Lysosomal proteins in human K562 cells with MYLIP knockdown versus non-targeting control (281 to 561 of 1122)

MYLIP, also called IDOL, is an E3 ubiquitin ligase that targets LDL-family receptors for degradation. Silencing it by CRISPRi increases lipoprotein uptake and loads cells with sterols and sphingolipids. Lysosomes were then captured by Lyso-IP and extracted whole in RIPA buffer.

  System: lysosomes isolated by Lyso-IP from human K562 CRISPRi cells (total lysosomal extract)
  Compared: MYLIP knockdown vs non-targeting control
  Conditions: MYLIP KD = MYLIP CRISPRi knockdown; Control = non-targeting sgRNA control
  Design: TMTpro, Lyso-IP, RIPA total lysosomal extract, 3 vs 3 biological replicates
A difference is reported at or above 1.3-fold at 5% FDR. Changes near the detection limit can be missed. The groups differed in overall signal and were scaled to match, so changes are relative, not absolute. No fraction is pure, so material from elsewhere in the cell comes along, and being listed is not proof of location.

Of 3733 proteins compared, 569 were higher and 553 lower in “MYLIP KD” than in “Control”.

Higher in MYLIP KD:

| symbol | name | fold change | q |
| --- | --- | --- | --- |
| UBXN6 | UBX domain-containing protein 6 | 1.7-fold | 0.005 |
| HOMER3 | Homer protein homolog 3 | 1.7-fold | 0.002 |
| CTSH | Pro-cathepsin H | 1.7-fold | 0.008 |
| LAMTOR3 | Ragulator complex protein LAMTOR3 | 1.7-fold | 0.006 |
| CD2AP | CD2-associated protein | 1.7-fold | 0.002 |
| RAP2A | Ras-related protein Rap-2a | 1.7-fold | 0.003 |
| GNAI3 | Guanine nucleotide-binding protein G(i) subunit alpha-3 | 1.7-fold | 0.002 |
| GLMP | Glycosylated lysosomal membrane protein | 1.7-fold | 0.006 |
| RELN | Reelin | 1.7-fold | 0.002 |
| KIAA0040 | Uncharacterized protein KIAA0040 | 1.7-fold | 0.0008 |
| LGMN | Legumain | 1.7-fold | 0.01 |
| KCNK5 | Potassium channel subfamily K member 5 | 1.7-fold | 0.004 |
| WBP2 | WW domain-binding protein 2 | 1.7-fold | 0.001 |
| PLSCR1 | Phospholipid scramblase 1 | 1.7-fold | 0.002 |
| GABARAPL2 | Gamma-aminobutyric acid receptor-associated protein-like 2 | 1.7-fold | 0.001 |
| GNAI2 | Guanine nucleotide-binding protein G(i) subunit alpha-2 | 1.7-fold | 0.001 |
| PCYT1B | Choline-phosphate cytidylyltransferase B | 1.7-fold | 0.009 |
| LAMTOR2 | Ragulator complex protein LAMTOR2 | 1.7-fold | 0.005 |
| P2RX4 | P2X purinoceptor 4 | 1.7-fold | 0.02 |
| SNX16 | Sorting nexin-16 | 1.7-fold | 0.004 |
| CD82 | CD82 antigen | 1.7-fold | 0.005 |
| ZDHHC14 | Palmitoyltransferase ZDHHC14 | 1.7-fold | 0.002 |
| BAG3 | BAG family molecular chaperone regulator 3 | 1.7-fold | 0.001 |
| AHCYL2 | Adenosylhomocysteinase 3 | 1.7-fold | 0.0008 |
| NOTCH1 | Neurogenic locus notch homolog protein 1 | 1.7-fold | 0.001 |
| FLOT2 | Flotillin-2 | 1.7-fold | 0.004 |
| SLC49A4 | Solute carrier family 49 member 4 | 1.7-fold | 0.004 |
| OPTN | Optineurin | 1.7-fold | 0.005 |
| VOPP1 | WW domain binding protein VOPP1 | 1.7-fold | 0.001 |
| CREG1 | Protein CREG1 | 1.7-fold | 0.003 |
| STAMBP | STAM-binding protein | 1.7-fold | 0.007 |
| NEDD4 | E3 ubiquitin-protein ligase NEDD4 | 1.7-fold | 0.001 |
| SCARB2 | Lysosome membrane protein 2 | 1.7-fold | 0.01 |
| DLGAP4 | Disks large-associated protein 4 | 1.7-fold | 0.0009 |
| SLC40A1 | Ferroportin | 1.7-fold | 0.009 |
| RRAGA | Ras-related GTP-binding protein A | 1.7-fold | 0.004 |
| DNAJC5 | DnaJ homolog subfamily C member 5 | 1.7-fold | 0.002 |
| TNFRSF1B | Tumor necrosis factor receptor superfamily member 1B | 1.7-fold | 0.002 |
| LAMP3 | Lysosome-associated membrane glycoprotein 3 | 1.7-fold | 0.007 |
| SLC48A1 | Heme transporter HRG1 | 1.7-fold | 0.005 |
| FLOT1 | Flotillin-1 | 1.7-fold | 0.004 |
| RNF24 | RING finger protein 24 | 1.7-fold | 0.002 |
| CTSA | Lysosomal protective protein | 1.7-fold | 0.01 |
| MFSD4B | Sodium-dependent glucose transporter 1 | 1.7-fold | 0.002 |
| ARSA | Arylsulfatase A | 1.6-fold | 0.01 |
| SLC38A2 | Sodium-coupled neutral amino acid symporter 2 | 1.6-fold | 0.003 |
| MANBA | Beta-mannosidase | 1.6-fold | 0.01 |
| SLC39A1 | Zinc transporter ZIP1 | 1.6-fold | 0.003 |
| WWP2 | NEDD4-like E3 ubiquitin-protein ligase WWP2 | 1.6-fold | 0.006 |
| HEXB | Beta-hexosaminidase subunit beta | 1.6-fold | 0.01 |
| EMP3 | Epithelial membrane protein 3 | 1.6-fold | 0.001 |
| PTPRF | Receptor-type tyrosine-protein phosphatase F | 1.6-fold | 0.002 |
| GNB1 | Guanine nucleotide-binding protein G(I)/G(S)/G(T) subunit beta-1 | 1.6-fold | 0.001 |
| LMBRD1 | Lysosomal cobalamin transport escort protein LMBD1 | 1.6-fold | 0.007 |
| SGSH | N-sulphoglucosamine sulphohydrolase | 1.6-fold | 0.02 |
| TMEM106B | Transmembrane protein 106B | 1.6-fold | 0.008 |
| WWP1 | NEDD4-like E3 ubiquitin-protein ligase WWP1 | 1.6-fold | 0.002 |
| ZFYVE26 | Zinc finger FYVE domain-containing protein 26 | 1.6-fold | 0.003 |
| CEMIP2 | Cell surface hyaluronidase CEMIP2 | 1.6-fold | 0.02 |
| AP5B1 | AP-5 complex subunit beta-1 | 1.6-fold | 0.006 |
| RAP2B | Ras-related protein Rap-2b | 1.6-fold | 0.005 |
| VANGL1 | Vang-like protein 1 | 1.6-fold | 0.002 |
| AASDHPPT | L-aminoadipate-semialdehyde dehydrogenase-phosphopantetheinyl transferase | 1.6-fold | 0.008 |
| TMEM185B | Transmembrane protein 185B | 1.6-fold | 0.003 |
| LAMTOR5 | Ragulator complex protein LAMTOR5 | 1.6-fold | 0.006 |
| LTBR | Tumor necrosis factor receptor superfamily member 3 | 1.6-fold | 0.002 |
| NISCH | Nischarin | 1.6-fold | 0.003 |
| DOCK11 | Dedicator of cytokinesis protein 11 | 1.6-fold | 0.0009 |
| SEC31A | Protein transport protein Sec31A | 1.6-fold | 0.0008 |
| SLC39A8 | Metal cation symporter ZIP8 | 1.6-fold | 0.006 |
| PCYT1A | Choline-phosphate cytidylyltransferase A | 1.6-fold | 0.02 |
| FGFR3 | Fibroblast growth factor receptor 3 | 1.6-fold | 0.01 |
| SLC31A1 | High affinity copper uptake protein 1 | 1.6-fold | 0.004 |
| PIP4P2 | Type 2 phosphatidylinositol 4,5-bisphosphate 4-phosphatase | 1.6-fold | 0.007 |
| SPPL3 | Signal peptide peptidase-like 3 | 1.6-fold | 0.01 |
| NRSN2 | Neurensin-2 | 1.6-fold | 0.002 |
| TFG | Protein TFG | 1.6-fold | 0.003 |
| FMNL1 | Formin-like protein 1 | 1.6-fold | 0.001 |
| PTPRS | Receptor-type tyrosine-protein phosphatase S | 1.6-fold | 0.003 |
| TMC6 | Transmembrane channel-like protein 6 | 1.6-fold | 0.0008 |
| DDX20 | Probable ATP-dependent RNA helicase DDX20 | 1.6-fold | 0.001 |
| RRAGD | Ras-related GTP-binding protein D | 1.6-fold | 0.006 |
| RAC1 | Ras-related C3 botulinum toxin substrate 1 | 1.6-fold | 0.002 |
| ZDHHC20 | Palmitoyltransferase ZDHHC20 | 1.6-fold | 0.002 |
| LAMP2 | Lysosome-associated membrane glycoprotein 2 | 1.6-fold | 0.01 |
| GNB4 | Guanine nucleotide-binding protein subunit beta-4 | 1.6-fold | 0.002 |
| RILP | Rab-interacting lysosomal protein | 1.6-fold | 0.03 |
| RRAGB | Ras-related GTP-binding protein B | 1.6-fold | 0.007 |
| CSNK1G1 | Casein kinase I isoform gamma-1 | 1.6-fold | 0.003 |
| RNF149 | E3 ubiquitin-protein ligase RNF149 | 1.6-fold | 0.003 |
| SERINC3 | Serine incorporator 3 | 1.6-fold | 0.003 |
| FCGR2C | Low affinity immunoglobulin gamma Fc region receptor II-c | 1.6-fold | 0.001 |
| ZNF593 | Zinc finger protein 593 | 1.6-fold | 0.02 |
| CDCA3 | Cell division cycle-associated protein 3 | 1.6-fold | 0.003 |
| C19orf53 | Leydig cell tumor 10 kDa protein homolog | 1.6-fold | 0.005 |
| ZYX | Zyxin | 1.6-fold | 0.01 |
| TMEM106C | Transmembrane protein 106C | 1.6-fold | 0.007 |
| MXRA8 | Matrix remodeling-associated protein 8 | 1.6-fold | 0.003 |
| MVB12A | Multivesicular body subunit 12A | 1.6-fold | 0.001 |
| GINM1 | Glycoprotein integral membrane protein 1 | 1.6-fold | 0.009 |
| DRAM2 | DNA damage-regulated autophagy modulator protein 2 | 1.6-fold | 0.01 |
| LSR | Lipolysis-stimulated lipoprotein receptor | 1.6-fold | 0.002 |
| IFITM3 | Interferon-induced transmembrane protein 3 | 1.6-fold | 0.007 |
| GOLGA7 | Golgin subfamily A member 7 | 1.6-fold | 0.003 |
| CMIP | C-Maf-inducing protein | 1.6-fold | 0.005 |
| MTMR3 | Phosphatidylinositol-3,5-bisphosphate 3-phosphatase MTMR3 | 1.6-fold | 0.007 |
| RNF167 | E3 ubiquitin-protein ligase RNF167 | 1.6-fold | 0.007 |
| STX8 | Syntaxin-8 | 1.6-fold | 0.003 |
| ATP6V0C | V-type proton ATPase 16 kDa proteolipid subunit c | 1.6-fold | 0.01 |
| GABARAPL1 | Gamma-aminobutyric acid receptor-associated protein-like 1 | 1.6-fold | 0.03 |
| SLC17A5 | Sialin | 1.6-fold | 0.04 |
| PSAP | Prosaposin | 1.6-fold | 0.01 |
| SNAP23 | Synaptosomal-associated protein 23 | 1.6-fold | 0.003 |
| GALC | Galactocerebrosidase | 1.6-fold | 0.01 |
| VIM | Vimentin | 1.6-fold | 0.006 |
| DNASE2 | Deoxyribonuclease-2-alpha | 1.6-fold | 0.04 |
| CHIC2 | Cysteine-rich hydrophobic domain-containing protein 2 | 1.6-fold | 0.002 |
| PLBD1 | Phospholipase B-like 1 | 1.6-fold | 0.02 |
| TNFRSF10B | Tumor necrosis factor receptor superfamily member 10B | 1.6-fold | 0.002 |
| SLC10A4 | Sodium/bile acid cotransporter 4 | 1.6-fold | 0.003 |
| ARL15 | ADP-ribosylation factor-like protein 15 | 1.6-fold | 0.002 |
| CTDSP2 | Carboxy-terminal domain RNA polymerase II polypeptide A small phosphatase 2 | 1.6-fold | 0.002 |
| TAX1BP1 | Tax1-binding protein 1 | 1.6-fold | 0.006 |
| PLBD2 | Putative phospholipase B-like 2 | 1.6-fold | 0.01 |
| APH1A | Gamma-secretase subunit APH-1A | 1.6-fold | 0.01 |
| NIBAN1 | Protein Niban 1 | 1.6-fold | 0.001 |
| VPS36 | Vacuolar protein-sorting-associated protein 36 | 1.6-fold | 0.01 |
| NIBAN2 | Protein Niban 2 | 1.6-fold | 0.02 |
| LRP10 | Low-density lipoprotein receptor-related protein 10 | 1.6-fold | 0.008 |
| CLN3 | Battenin | 1.6-fold | 0.01 |
| LHFPL2 | LHFPL tetraspan subfamily member 2 protein | 1.6-fold | 0.003 |
| SLC2A8 | Solute carrier family 2, facilitated glucose transporter member 8 | 1.6-fold | 0.01 |
| LAMTOR1 | Ragulator complex protein LAMTOR1 | 1.6-fold | 0.002 |
| PTPN23 | Tyrosine-protein phosphatase non-receptor type 23 | 1.5-fold | 0.004 |
| DLK1 | Protein delta homolog 1 | 1.5-fold | 0.002 |
| SLC4A2 | Anion exchange protein 2 | 1.5-fold | 0.006 |
| TPP1 | Tripeptidyl-peptidase 1 | 1.5-fold | 0.03 |
| LAMP1 | Lysosome-associated membrane glycoprotein 1 | 1.5-fold | 0.02 |
| TPM3 | Tropomyosin alpha-3 chain | 1.5-fold | 0.003 |
| TNIP1 | TNFAIP3-interacting protein 1 | 1.5-fold | 0.02 |
| CSNK1G3 | Casein kinase I isoform gamma-3 | 1.5-fold | 0.004 |

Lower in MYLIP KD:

| symbol | description | fold change | q |
| --- | --- | --- | --- |
| MCM7 | DNA replication licensing factor MCM7 | 1.5-fold | 0.001 |
| SRSF3 | Serine/arginine-rich splicing factor 3 | 1.5-fold | 0.001 |
| APOO | MICOS complex subunit MIC26 | 1.5-fold | 0.002 |
| CPSF7 | Cleavage and polyadenylation specificity factor subunit 7 | 1.5-fold | 0.007 |
| UHRF1 | E3 ubiquitin-protein ligase UHRF1 | 1.5-fold | 0.002 |
| CTNNBL1 | Beta-catenin-like protein 1 | 1.5-fold | 0.006 |
| RCC1 | Regulator of chromosome condensation | 1.5-fold | 0.02 |
| LBR | Delta(14)-sterol reductase LBR | 1.5-fold | 0.002 |
| ABHD11 | sn-1-specific diacylglycerol lipase ABHD11 | 1.5-fold | 0.001 |
| SCAF4 | SR-related and CTD-associated factor 4 | 1.5-fold | 0.004 |
| NUP188 | Nucleoporin NUP188 | 1.5-fold | 0.003 |
| FAM241A | Uncharacterized protein FAM241A | 1.5-fold | 0.03 |
| HNRNPH1 | Heterogeneous nuclear ribonucleoprotein H | 1.5-fold | 0.003 |
| DDX39B | Spliceosome RNA helicase DDX39B | 1.5-fold | 0.002 |
| ENDOG | Endonuclease G, mitochondrial | 1.5-fold | 0.01 |
| HNRNPUL2 | Heterogeneous nuclear ribonucleoprotein U-like protein 2 | 1.5-fold | 0.003 |
| RPA1 | Replication protein A 70 kDa DNA-binding subunit | 1.5-fold | 0.002 |
| CCAR2 | Cell cycle and apoptosis regulator protein 2 | 1.5-fold | 0.005 |
| TSFM | Elongation factor Ts, mitochondrial | 1.5-fold | 0.005 |
| ILF3 | Interleukin enhancer-binding factor 3 | 1.5-fold | 0.002 |
| DLAT | Dihydrolipoyllysine-residue acetyltransferase component of pyruvate dehydrogenase complex, mitochondrial | 1.5-fold | 0.003 |
| MMUT | Methylmalonyl-CoA mutase, mitochondrial | 1.5-fold | 0.02 |
| PDHX | Pyruvate dehydrogenase protein X component, mitochondrial | 1.5-fold | 0.004 |
| TST | Thiosulfate sulfurtransferase | 1.5-fold | 0.005 |
| SNRPGP15 | Putative small nuclear ribonucleoprotein G-like protein 15 | 1.5-fold | 0.01 |
| NUP98 | Nuclear pore complex protein Nup98-Nup96 | 1.5-fold | 0.002 |
| CIRBP | Cold-inducible RNA-binding protein | 1.5-fold | 0.001 |
| U2SURP | U2 snRNP-associated SURP motif-containing protein | 1.5-fold | 0.005 |
| ILF2 | Interleukin enhancer-binding factor 2 | 1.5-fold | 0.001 |
| COX7B | Cytochrome c oxidase subunit 7B, mitochondrial | 1.5-fold | 0.006 |
| C1QBP | Complement component 1 Q subcomponent-binding protein, mitochondrial | 1.5-fold | 0.006 |
| NUP133 | Nuclear pore complex protein Nup133 | 1.5-fold | 0.003 |
| SLIRP | SRA stem-loop-interacting RNA-binding protein, mitochondrial | 1.5-fold | 0.005 |
| COQ7 | NADPH-dependent 3-demethoxyubiquinone 3-hydroxylase, mitochondrial | 1.5-fold | 0.007 |
| BRIX1 | Ribosome biogenesis protein BRX1 homolog | 1.5-fold | 0.006 |
| CEP135 | Centrosomal protein of 135 kDa | 1.5-fold | 0.03 |
| DNAJC11 | DnaJ homolog subfamily C member 11 | 1.5-fold | 0.003 |
| PYCR2 | Pyrroline-5-carboxylate reductase 2 | 1.5-fold | 0.002 |
| GNL3 | Guanine nucleotide-binding protein-like 3 | 1.5-fold | 0.001 |
| YME1L1 | ATP-dependent zinc metalloprotease YME1L1 | 1.5-fold | 0.001 |
| SNRNP200 | U5 small nuclear ribonucleoprotein 200 kDa helicase | 1.5-fold | 0.002 |
| TPX2 | Targeting protein for Xklp2 | 1.5-fold | 0.002 |
| RBM17 | Splicing factor 45 | 1.5-fold | 0.009 |
| NDUFS4 | NADH dehydrogenase [ubiquinone] iron-sulfur protein 4, mitochondrial | 1.5-fold | 0.002 |
| SCD | Stearoyl-CoA desaturase | 1.5-fold | 0.004 |
| XRN2 | 5'-3' exoribonuclease 2 | 1.5-fold | 0.003 |
| TFB2M | Dimethyladenosine transferase 2, mitochondrial | 1.5-fold | 0.002 |
| TKT | Transketolase | 1.5-fold | 0.03 |
| CLPP | ATP-dependent Clp protease proteolytic subunit, mitochondrial | 1.5-fold | 0.01 |
| NUP62 | Nuclear pore glycoprotein p62 | 1.5-fold | 0.002 |
| ABCB10 | ATP-binding cassette sub-family B member 10, mitochondrial | 1.5-fold | 0.003 |
| CHD4 | Chromodomain-helicase-DNA-binding protein 4 | 1.5-fold | 0.002 |
| RBM12B | RNA-binding protein 12B | 1.5-fold | 0.009 |
| MTHFD2 | Bifunctional methylenetetrahydrofolate dehydrogenase/cyclohydrolase, mitochondrial | 1.5-fold | 0.004 |
| SLC25A20 | Mitochondrial carnitine/acylcarnitine carrier protein | 1.5-fold | 0.01 |
| SMARCA1 | SWI/SNF-related matrix-associated actin-dependent regulator of chromatin subfamily A member 1 | 1.5-fold | 0.003 |
| NCL | Nucleolin | 1.5-fold | 0.003 |
| TIMM9 | Mitochondrial import inner membrane translocase subunit Tim9 | 1.5-fold | 0.003 |
| SLC25A31 | ADP/ATP translocase 4 | 1.5-fold | 0.007 |
| MCEE | Methylmalonyl-CoA epimerase, mitochondrial | 1.5-fold | 0.002 |
| SMARCA5 | SWI/SNF-related matrix-associated actin-dependent regulator of chromatin subfamily A member 5 | 1.5-fold | 0.004 |
| RBM4 | RNA-binding protein 4 | 1.5-fold | 0.003 |
| MICOS13 | MICOS complex subunit MIC13 | 1.5-fold | 0.003 |
| NDUFAF3 | NADH dehydrogenase [ubiquinone] 1 alpha subcomplex assembly factor 3 | 1.5-fold | 0.01 |
| POLDIP2 | Polymerase delta-interacting protein 2 | 1.5-fold | 0.005 |
| DAZAP1 | DAZ-associated protein 1 | 1.5-fold | 0.003 |
| MRPL3 | Large ribosomal subunit protein uL3m | 1.5-fold | 0.009 |
| GRSF1 | G-rich sequence factor 1 | 1.5-fold | 0.004 |
| SNRPB | Small nuclear ribonucleoprotein-associated proteins B and B' | 1.5-fold | 0.002 |
| PPIG | Peptidyl-prolyl cis-trans isomerase G | 1.5-fold | 0.007 |
| SURF6 | Surfeit locus protein 6 | 1.5-fold | 0.02 |
| HNRNPD | Heterogeneous nuclear ribonucleoprotein D0 | 1.5-fold | 0.005 |
| FASTKD5 | FAST kinase domain-containing protein 5, mitochondrial | 1.5-fold | 0.03 |
| ATPAF2 | ATP synthase mitochondrial F1 complex assembly factor 2 | 1.5-fold | 0.005 |
| ECI1 | Enoyl-CoA delta isomerase 1, mitochondrial | 1.5-fold | 0.002 |
| GATB | Glutamyl-tRNA(Gln) amidotransferase subunit B, mitochondrial | 1.5-fold | 0.01 |
| MT-ND2 | NADH-ubiquinone oxidoreductase chain 2 | 1.5-fold | 0.006 |
| AK4 | Adenylate kinase 4, mitochondrial | 1.5-fold | 0.003 |
| SF3B4 | Splicing factor 3B subunit 4 | 1.5-fold | 0.003 |
| TMEM97 | Sigma intracellular receptor 2 | 1.5-fold | 0.003 |
| GATD3B |  | 1.5-fold | 0.002 |
| NDUFB11 | NADH dehydrogenase [ubiquinone] 1 beta subcomplex subunit 11, mitochondrial | 1.5-fold | 0.005 |
| GLS | Glutaminase kidney isoform, mitochondrial | 1.5-fold | 0.006 |
| SNRNP40 | U5 small nuclear ribonucleoprotein 40 kDa protein | 1.5-fold | 0.003 |
| SUOX | Sulfite oxidase, mitochondrial | 1.5-fold | 0.009 |
| CEP290 | Centrosomal protein of 290 kDa | 1.5-fold | 0.004 |
| SMPD4 | Sphingomyelin phosphodiesterase 4 | 1.5-fold | 0.003 |
| SRRT | Serrate RNA effector molecule homolog | 1.5-fold | 0.003 |
| API5 | Apoptosis inhibitor 5 | 1.5-fold | 0.01 |
| SLC25A22 | Mitochondrial glutamate carrier 1 | 1.5-fold | 0.01 |
| UQCRFS1 | Cytochrome b-c1 complex subunit Rieske, mitochondrial | 1.5-fold | 0.004 |
| MCM3 | DNA replication licensing factor MCM3 | 1.5-fold | 0.003 |
| ACAA2 | 3-ketoacyl-CoA thiolase, mitochondrial | 1.5-fold | 0.01 |
| SF3A1 | Splicing factor 3A subunit 1 | 1.4-fold | 0.002 |
| ECHS1 | Enoyl-CoA hydratase, mitochondrial | 1.4-fold | 0.006 |
| MRPL19 | Large ribosomal subunit protein bL19m | 1.4-fold | 0.007 |
| MRRF | Ribosome-recycling factor, mitochondrial | 1.4-fold | 0.04 |
| PSMB4 | Proteasome subunit beta type-4 | 1.4-fold | 0.04 |
| PMPCB | Mitochondrial-processing peptidase subunit beta | 1.4-fold | 0.006 |
| ATAD3A | ATPase family AAA domain-containing protein 3A | 1.4-fold | 0.003 |
| ADAR | Double-stranded RNA-specific adenosine deaminase | 1.4-fold | 0.007 |
| TRA2B | Transformer-2 protein homolog beta | 1.4-fold | 0.006 |
| LARS2 | Leucine--tRNA ligase, mitochondrial | 1.4-fold | 0.005 |
| SF3B2 | Splicing factor 3B subunit 2 | 1.4-fold | 0.005 |
| TBL3 | Transducin beta-like protein 3 | 1.4-fold | 0.003 |
| DHX9 | ATP-dependent RNA helicase A | 1.4-fold | 0.004 |
| FUNDC2 | FUN14 domain-containing protein 2 | 1.4-fold | 0.009 |
| COX7A2 | Cytochrome c oxidase subunit 7A2, mitochondrial | 1.4-fold | 0.004 |
| GLUD2 | Glutamate dehydrogenase 2, mitochondrial | 1.4-fold | 0.005 |
| PCNT | Pericentrin | 1.4-fold | 0.007 |
| FUS | RNA-binding protein FUS | 1.4-fold | 0.02 |
| NDUFB5 | NADH dehydrogenase [ubiquinone] 1 beta subcomplex subunit 5, mitochondrial | 1.4-fold | 0.003 |
| NUP58 | Nucleoporin p58/p45 | 1.4-fold | 0.004 |
| SAP18 | Histone deacetylase complex subunit SAP18 | 1.4-fold | 0.008 |
| NUP210 | Nuclear pore membrane glycoprotein 210 | 1.4-fold | 0.002 |
| CHD3 | Chromodomain-helicase-DNA-binding protein 3 | 1.4-fold | 0.02 |
| NDUFB3 | NADH dehydrogenase [ubiquinone] 1 beta subcomplex subunit 3 | 1.4-fold | 0.004 |
| PRPF8 | Pre-mRNA-processing-splicing factor 8 | 1.4-fold | 0.002 |
| ZNF326 | DBIRD complex subunit ZNF326 | 1.4-fold | 0.04 |
| CDK5RAP2 | CDK5 regulatory subunit-associated protein 2 | 1.4-fold | 0.006 |
| SFXN1 | Sideroflexin-1 | 1.4-fold | 0.004 |
| NPM1 | Nucleophosmin | 1.4-fold | 0.008 |
| LUC7L3 | Luc7-like protein 3 | 1.4-fold | 0.01 |
| SRSF5 | Serine/arginine-rich splicing factor 5 | 1.4-fold | 0.003 |
| NUP37 | Nucleoporin Nup37 | 1.4-fold | 0.004 |
| RHOT2 | Mitochondrial Rho GTPase 2 | 1.4-fold | 0.003 |
| GBA1 | Lysosomal acid glucosylceramidase | 1.4-fold | 0.01 |
| BCAT2 | Branched-chain-amino-acid aminotransferase, mitochondrial | 1.4-fold | 0.003 |
| POLRMT | DNA-directed RNA polymerase, mitochondrial | 1.4-fold | 0.006 |
| BCS1L | Mitochondrial chaperone BCS1 | 1.4-fold | 0.004 |
| PPOX | Protoporphyrinogen oxidase | 1.4-fold | 0.007 |
| TARS2 | Threonine--tRNA ligase, mitochondrial | 1.4-fold | 0.007 |
| PRKDC | DNA-dependent protein kinase catalytic subunit | 1.4-fold | 0.006 |
| MRPL11 | Large ribosomal subunit protein uL11m | 1.4-fold | 0.004 |
| ETFB | Electron transfer flavoprotein subunit beta | 1.4-fold | 0.004 |
| PGAM5 | Serine/threonine-protein phosphatase PGAM5, mitochondrial | 1.4-fold | 0.005 |
| PRPF6 | Pre-mRNA-processing factor 6 | 1.4-fold | 0.004 |
| MRPL46 | Large ribosomal subunit protein mL46 | 1.4-fold | 0.002 |
| MDN1 | Midasin | 1.4-fold | 0.007 |
| RBM28 | RNA-binding protein 28 | 1.4-fold | 0.01 |